## Pseudomonas aeruginosa mcpB (Methyl-accepting chemotaxis protein McpB)

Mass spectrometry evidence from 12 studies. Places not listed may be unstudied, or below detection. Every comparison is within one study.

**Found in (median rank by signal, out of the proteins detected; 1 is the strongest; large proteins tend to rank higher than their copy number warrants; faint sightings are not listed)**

- cultured cells — rank 520 of 2800 (9 studies, middle half 320 to 990)
- cultured cells (Pseudomonas aeruginosa with Pseudomonas phage WCHPA-P1) — rank 920 of 3400 (1 study)
- cultured cells (Pseudomonas aeruginosa with Pseudomonas phage phiKZ) — rank 1100 of 3300 (1 study)

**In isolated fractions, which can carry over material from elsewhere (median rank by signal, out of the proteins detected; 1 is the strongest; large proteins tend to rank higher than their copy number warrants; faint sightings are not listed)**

- cultured cells, membranes — rank 320 of 3600 (1 study)

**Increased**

- Pseudomonas aeruginosa clinical isolate LESB58 grown in cation-adjusted Mueller-Hinton broth | hydrogen peroxide (2 h) vs untreated 2 h control | 3.9× (n=4)
- Pseudomonas aeruginosa clinical isolate LESB58 grown in cation-adjusted Mueller-Hinton broth | piperacillin (4 h) vs untreated 4 h control | 3.8× (n=4)

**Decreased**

- Pseudomonas aeruginosa cultured in LB medium to early stationary phase | oxaborole-resistant mutant 5 vs wild type | 2.1× (n=4)
- Pseudomonas aeruginosa cultured in LB medium to early stationary phase | oxaborole-resistant mutant 7 vs wild type | 2× (n=4)
- Pseudomonas aeruginosa cultured in LB medium to early stationary phase | oxaborole-resistant mutant 10 vs wild type | 2.9× (n=4)
- Pseudomonas aeruginosa cultured in LB medium to early stationary phase | oxaborole-resistant mutant 11 vs wild type | 4.2× (n=4)

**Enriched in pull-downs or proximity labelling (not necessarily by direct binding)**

- probe-labelled, biotin-enriched proteins from Pseudomonas aeruginosa PAO1 cells | heme probe IW39 vs DMSO, cells grown in minimal medium | 7.6× (n=4)